# Plastin-3 (Pls3) in Mus musculus [Q99K51] (entries 1 to 241 of 482)

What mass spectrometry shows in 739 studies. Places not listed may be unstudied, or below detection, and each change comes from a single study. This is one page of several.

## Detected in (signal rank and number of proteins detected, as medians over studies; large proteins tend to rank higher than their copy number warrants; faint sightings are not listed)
  mesangial cells — no. 31 of 3500 (1 study)
  glomeruli — no. 59 of 9700 (1 study)
  kidney glomerulus — no. 71 of 8800 (1 study)
  lung fibroblasts — no. 76 of 7100 (1 study)
  liver sinusoidal endothelial cells — no. 94 of 6500 (1 study)
  glomerular endothelial cells — no. 98 of 4000 (1 study)
  saliva — no. 88 of 2700 (1 study)
  podocytes — no. 140 of 5500 (2 studies, 51 to 220)
  tenocytes — no. 150 of 6200 (1 study)
  skin fibroblasts — no. 150 of 5400 (1 study)
  NCU10K cells — no. 130 of 3600 (1 study)
  pericytes — no. 160 of 5000 (1 study)
  C2C12 cells — no. 180 of 6100 (2 studies, 160 to 190)
  alveolar type 2 cells — no. 140 of 3700 (1 study)
  liver endothelial cells — no. 150 of 4100 (1 study)
  CLU177 cells — no. 160 of 4100 (1 study)
  KPK cells — no. 150 of 3700 (1 study)
  lymph node fibroblastic reticular cells — no. 130 of 2800 (1 study)
  Th17 cells — no. 150 of 3100 (1 study)
  retinal progenitor cells — no. 190 of 4700 (1 study)
  aorta — no. 170 of 3600 (5 studies, 72 to 200)
  iKras PDAC cells — no. 210 of 5100 (1 study)
  bEnd.3 cells — no. 230 of 5300 (2 studies, 160 to 290)
  lung — no. 230 of 5000 (21 studies, middle half 170 to 410)
  paw skin — no. 280 of 6900 (2 studies, 260 to 290)
  lung tumor-derived cells — no. 140 of 1800 (1 study)
  glomerulus — no. 220 of 4200 (5 studies, 62 to 660)
  TtT/GF cells — no. 150 of 2000 (1 study)
  spinal cord neural stem cells — no. 260 of 5400 (1 study)
  KP-1 cells — no. 220 of 3600 (1 study)
  aortic arch — no. 160 of 1700 (3 studies, 85 to 320)
  macrophages — no. 290 of 5500 (2 studies, 40 to 540)
  N9 microglia — no. 320 of 6300 (1 study)
  cancer-associated fibroblasts — no. 310 of 5500 (1 study)
  thoracic aorta — no. 280 of 4400 (2 studies, 170 to 400)
  LLC cells — no. 330 of 5500 (1 study)
  nucleus pulposus — no. 290 of 4300 (1 study)
  peripheral nerve — no. 250 of 2900 (1 study)
  B16 cells — no. 350 of 5600 (1 study)
  lung adenocarcinoma cells — no. 360 of 5500 (1 study)
  fibroblasts — no. 400 of 6400 (2 studies, 160 to 640)
  tear fluid — no. 180 of 1300 (2 studies, 140 to 230)
  E0771 cells — no. 390 of 6000 (1 study)
  MPC3 cells — no. 260 of 2500 (1 study)
  gastric epithelial cells — no. 350 of 4400 (1 study)
  embryo head — no. 460 of 7400 (1 study)
  B16-F10 cells — no. 470 of 7400 (1 study)
  midbrain — no. 390 of 5100 (1 study)
  stomach — no. 490 of 7700 (3 studies, 320 to 970)
  brain endothelial cells — no. 310 of 3100 (7 studies, 39 to 540)
  NIH-3T3 cells — no. 380 of 4600 (8 studies, middle half 330 to 540)
  oral lavage — no. 84 of 200 (1 study)
  sciatic nerve — no. 440 of 5500 (6 studies, 260 to 780)
  visceral adipose tissue — no. 480 of 6300 (2 studies, 300 to 650)
  calvarial osteoblasts — no. 420 of 4800 (1 study)
  cortical astrocytes — no. 380 of 3900 (2 studies, 150 to 600)
  embryo — no. 460 of 5400 (2 studies, 450 to 460)
  embryonic fibroblasts — no. 440 of 4800 (26 studies, middle half 230 to 690)
  ventral tegmental area — no. 370 of 3200 (1 study)
  small cell lung cancer cells — no. 490 of 5700 (1 study)
  prefrontal cortex — no. 500 of 5600 (4 studies, 360 to 660)
  thalamus — no. 480 of 5200 (2 studies, 370 to 600)
  kidney — no. 460 of 4600 (27 studies, middle half 410 to 640)
  forepaw — no. 420 of 3500 (1 study)
  subcutaneous adipose tissue — no. 560 of 6200 (2 studies, 530 to 590)
  kidney (Mus musculus with Mouse kidney parvovirus) — no. 330 of 2100 (1 study)
  diaphragm — no. 570 of 6100 (1 study)
  reprogrammed hepatocytes — no. 460 of 3800 (1 study)
  kidney tubules — no. 580 of 6100 (2 studies, 460 to 700)
  EpH4 cells — no. 320 of 1800 (1 study)
  late 2-cell embryo — no. 550 of 5200 (2 studies, 340 to 760)
  ML-1 cells — no. 640 of 7000 (1 study)
  sperm — no. 500 of 4200 (3 studies, 220 to 680)
  late 1-cell embryo — no. 560 of 5200 (2 studies, 260 to 870)
  immortalized bone marrow-derived macrophages — no. 530 of 4400 (5 studies, 330 to 2500)
  Hepa 1-6 cells — no. 630 of 6100 (2 studies, 500 to 750)
  superior mesenteric artery — no. 400 of 2400 (1 study)
  gonadal adipose tissue — no. 660 of 6400 (1 study)
  adipose tissue — no. 670 of 6500 (1 study)
  skin — no. 430 of 2600 (4 studies, 280 to 580)
  head — no. 640 of 5800 (1 study)
  cultured hippocampal neurons — no. 560 of 4400 (1 study)
  liver — no. 570 of 4500 (93 studies, middle half 410 to 760)
  type II pneumocytes — no. 340 of 1600 (1 study)
  RAW264.7 cells (Mus musculus with Streptococcus suis) — no. 460 of 2800 (1 study)
  Hoxb8-derived macrophages — no. 570 of 4300 (1 study)
  MH22a cells — no. 690 of 6300 (1 study)
  pancreatic cancer cells — no. 740 of 7100 (1 study)
  primary myoblasts — no. 630 of 5000 (2 studies, 460 to 800)
  ear dermis — no. 390 of 2000 (1 study)
  dorsal root ganglion — no. 790 of 7900 (3 studies, 160 to 1000)
  spinal cord — no. 510 of 3300 (5 studies, 140 to 1200)
  aortic root — no. 450 of 2400 (1 study)
  carotid artery — no. 160 of 300 (1 study)
  forebrain — no. 620 of 4700 (2 studies, 280 to 960)
  oocytes — no. 410 of 2000 (5 studies, 170 to 2500)
  bronchoalveolar lavage fluid — no. 400 of 1900 (2 studies, 140 to 670)
  middle cerebral artery — no. 310 of 1100 (1 study)
  3T3-L1 adipocytes — no. 520 of 3000 (1 study)
  C2C12 myoblasts — no. 390 of 1700 (1 study)
  tendon — no. 520 of 3000 (2 studies, 310 to 740)
  gonadal white adipocytes — no. 850 of 7600 (1 study)
  small mesenteric artery — no. 320 of 1100 (1 study)
  hepatoma cells — no. 910 of 8600 (1 study)
  cortico-hippocampal neurons — no. 600 of 3800 (1 study)
  RAW264.7 cells — no. 700 of 5100 (4 studies, 57 to 1400)
  posterior presomitic mesoderm — no. 850 of 7400 (1 study)
  cornea — no. 310 of 1000 (2 studies, 300 to 330)
  epididymal white adipose tissue — no. 690 of 4800 (5 studies, 200 to 830)
  skeletal muscle endothelial cells — no. 280 of 810 (1 study)
  cortical thymic epithelial cells — no. 550 of 2900 (1 study)
  pancreatic cancer organoids — no. 730 of 5100 (1 study)
  MII oocytes — no. 740 of 5200 (3 studies, 400 to 1300)
  anterior presomitic mesoderm — no. 890 of 7500 (1 study)
  LM3 cells — no. 800 of 5800 (1 study)
  cornea (Mus musculus with Homo sapiens) — no. 300 of 830 (1 study)
  frontal cortex — no. 780 of 5400 (2 studies, 500 to 1000)
  somites — no. 910 of 7500 (1 study)
  subcutaneous white adipose tissue — no. 830 of 6100 (3 studies, 620 to 1100)
  tail tendon — no. 520 of 2300 (1 study)
  C2C12 myotubes — no. 680 of 3800 (3 studies, 350 to 1300)
  back skin dermis — no. 480 of 1900 (1 study)
  intestinal organoids — no. 750 of 4600 (3 studies, 650 to 3100)
  corpus callosum — no. 800 of 5100 (2 studies, 600 to 990)
  IMG microglial cells — no. 990 of 7700 (2 studies, 650 to 1300)
  AML12 cells — no. 720 of 4100 (3 studies, 460 to 1200)
  primary hepatocytes — no. 810 of 4900 (2 studies, 710 to 910)
  kidney cortex — no. 480 of 1700 (2 studies, 460 to 500)
  mini-oocytes — no. 900 of 6000 (1 study)
  striatum — no. 850 of 5100 (9 studies, middle half 580 to 1000)
  muscle stem cells — no. 910 of 5900 (2 studies, 410 to 1400)
  cardiac outflow tract — no. 940 of 6200 (1 study)
  hepatocytes — no. 880 of 5300 (4 studies, 300 to 1600)
  periodontal ligament — no. 270 of 500 (1 study)
  cardiac endothelial cells — no. 570 of 2100 (1 study)
  medial prefrontal cortex — no. 600 of 2400 (1 study)
  brainstem — no. 870 of 5000 (2 studies, 580 to 1200)
  spermatogonia — no. 970 of 5900 (2 studies, 620 to 1300)
  back skin — no. 760 of 3600 (1 study)
  brain — no. 840 of 4400 (43 studies, middle half 600 to 1200)
  large intestine — no. 1100 of 7300 (1 study)
  Pfa1 cells — no. 830 of 4100 (1 study)
  cerebral cortex — no. 900 of 4800 (14 studies, middle half 510 to 1300)
  cecum — no. 860 of 4200 (1 study)
  hippocampus — no. 860 of 4200 (45 studies, middle half 610 to 1100)
  cortical cultures — no. 880 of 4200 (1 study)
  circle of Willis — no. 870 of 4000 (1 study)
  cytotoxic T cells — no. 1100 of 6800 (2 studies, 810 to 1500)
  small intestine — no. 1100 of 6000 (2 studies, 900 to 1200)
  olfactory bulb — no. 840 of 3600 (3 studies, 650 to 1700)
  left atrium — no. 1000 of 5300 (2 studies, 870 to 1200)
  immortalized macrophages — no. 830 of 3400 (2 studies, 580 to 1100)
  bone marrow-derived macrophages — no. 1000 of 5100 (11 studies, middle half 640 to 1400)
  cerebral microvessels — no. 680 of 2300 (1 study)
  lung tumor — no. 1000 of 5000 (2 studies, 620 to 1400)
  brown adipose tissue — no. 890 of 3800 (12 studies, middle half 680 to 1000)
  nucleus accumbens — no. 850 of 3400 (2 studies, 730 to 960)
  granulosa cells — no. 820 of 3200 (1 study)
  RIL-175 cells — no. 640 of 1900 (1 study)
  Pfa1 embryonic fibroblasts — no. 640 of 1900 (1 study)
  right atrium — no. 1100 of 5500 (2 studies, 830 to 1400)
  cochlea — no. 540 of 1300 (1 study)
  renal proximal tubule cells — no. 680 of 2000 (1 study)
  blastocyst — no. 1000 of 4400 (3 studies, 540 to 1600)
  MEF cells — no. 1100 of 5100 (1 study)
  thymus — no. 1400 of 7900 (2 studies, 130 to 2600)
  lens fiber cells — no. 740 of 2300 (1 study)
  mammary tumor cells — no. 810 of 2800 (2 studies, 160 to 1500)
  ovary — no. 1300 of 6900 (2 studies, 1100 to 1500)
  soleus muscle — no. 1000 of 4200 (7 studies, 760 to 1300)
  cortical cultures (Mus musculus with Human alphaherpesvirus 1) — no. 1000 of 4100 (1 study)
  muscle — no. 930 of 3500 (2 studies, 690 to 1200)
  cortex — no. 920 of 3400 (4 studies, 700 to 1100)
  bone marrow-derived macrophages (Mus musculus with Mycobacterium avium) — no. 740 of 2100 (1 study)
  trachea — no. 570 of 1300 (1 study)
  morula — no. 1000 of 4300 (2 studies, 940 to 1200)
  left ventricle — no. 1100 of 4700 (6 studies, 950 to 1700)
  abscess interface (Mus musculus with Staphylococcus aureus) — no. 750 of 2200 (1 study)
  prostate — no. 900 of 3100 (2 studies, 870 to 940)
  cortical GFP-negative cells — no. 1000 of 3900 (2 studies, 580 to 1500)
  kidney medullary cells — no. 1100 of 4200 (1 study)
  heart endothelial cells — no. 470 of 820 (1 study)
  cardiomyocytes — no. 1000 of 3900 (2 studies, 910 to 1200)
  synovial fluid — no. 730 of 2000 (1 study)
  right ventricle — no. 1100 of 4800 (4 studies, 880 to 1600)
  pulmonary artery smooth muscle cells — no. 780 of 2200 (1 study)
  cultured microglia — no. 1400 of 7000 (1 study)
  neural retina — no. 1300 of 6200 (2 studies, 1200 to 1400)
  pancreas — no. 1400 of 7000 (3 studies, 1000 to 2400)
  heart left ventricle — no. 1000 of 3500 (6 studies, 440 to 1400)
  ventral mesencephalon — no. 650 of 1500 (1 study)
  orthotopic ovarian tumor — no. 520 of 930 (1 study)
  colon (Mus musculus with Citrobacter rodentium) — no. 1200 of 4700 (1 study)
  BV-2 cells — no. 1400 of 6000 (5 studies, 1100 to 1700)
  heart — no. 1100 of 3500 (34 studies, middle half 900 to 1300)
  dentate gyrus — no. 1100 of 3800 (2 studies, 960 to 1300)
  cerebellum — no. 1100 of 3600 (11 studies, middle half 690 to 1700)
  submandibular gland — no. 1200 of 3900 (1 study)
  proximal colon — no. 1400 of 5900 (1 study)
  distal colon — no. 1400 of 6000 (1 study)
  GT1-7 cells — no. 1100 of 3700 (1 study)
  blood plasma — no. 780 of 1700 (2 studies, 330 to 1200)
  astrocytes — no. 1600 of 6800 (2 studies, 1500 to 1700)
  gastrocnemius muscle — no. 1200 of 4100 (3 studies, 950 to 2000)
  spleen — no. 1600 of 7000 (10 studies, middle half 1000 to 2600)
  sublingual gland — no. 1200 of 3900 (1 study)
  hypothalamus — no. 1200 of 3900 (9 studies, middle half 1100 to 1800)
  lung endothelial cells — no. 600 of 900 (1 study)
  hippocampal slice culture — no. 840 of 1700 (1 study)
  bone marrow — no. 1800 of 7600 (2 studies, 1300 to 2200)
  colon epithelial cells — no. 1700 of 6800 (3 studies, 160 to 2100)
  skeletal muscle — no. 1200 of 3500 (14 studies, middle half 950 to 1800)
  neural progenitor cells — no. 1400 of 4600 (2 studies, 1100 to 1800)
  lens — no. 1200 of 3100 (2 studies, 1000 to 1300)
  pluripotent stem cells — no. 1800 of 7000 (1 study)
  quadriceps muscle — no. 1200 of 3100 (3 studies, 660 to 1800)
  extensor digitorum longus muscle — no. 1200 of 3400 (2 studies, 1000 to 1400)
  bone marrow-derived dendritic cells (Mus musculus with Murine coronavirus) — no. 1100 of 2600 (1 study)
  tibialis anterior muscle — no. 1100 of 2500 (2 studies, 940 to 1200)
  medial forebrain bundle — no. 830 of 1500 (1 study)
  hippocampal CA pyramidal cell layer — no. 1300 of 3800 (1 study)
  blood myeloid cells — no. 1700 of 6000 (1 study)
  retina — no. 1500 of 4600 (8 studies, middle half 1300 to 1600)
  rectus femoris muscle — no. 1100 of 2700 (1 study)
  MIN6 cells — no. 1600 of 5600 (2 studies, 1200 to 2100)
  ileum — no. 1400 of 3800 (2 studies, 1000 to 1700)
  motor cortex — no. 1000 of 2100 (1 study)
  flexor digitorum brevis muscle — no. 910 of 1700 (1 study)
  heart infarct border zone — no. 1200 of 2900 (1 study)
  mammary xenograft tumor (Homo sapiens with Mus musculus) — no. 2000 of 8100 (1 study)
  microglia — no. 1800 of 5600 (8 studies, middle half 1000 to 3400)
  caudate putamen — no. 940 of 1500 (1 study)
  pancreatic islets — no. 2100 of 7200 (4 studies, 1100 to 3600)
  NSC-34 cells — no. 2000 of 6300 (1 study)
  dentate gyrus granule cell layer — no. 1500 of 3700 (1 study)
  intestinal epithelial cells — no. 2100 of 7300 (1 study)
  inhibitory forebrain neurons — no. 1500 of 3800 (1 study)
  cortical projection neurons — no. 960 of 1400 (1 study)
  kidney abscess (Mus musculus with Staphylococcus aureus) — no. 1200 of 2100 (1 study)
  intestine — no. 2300 of 7600 (3 studies, 2200 to 2800)
  blood basophils — no. 1600 of 3700 (1 study)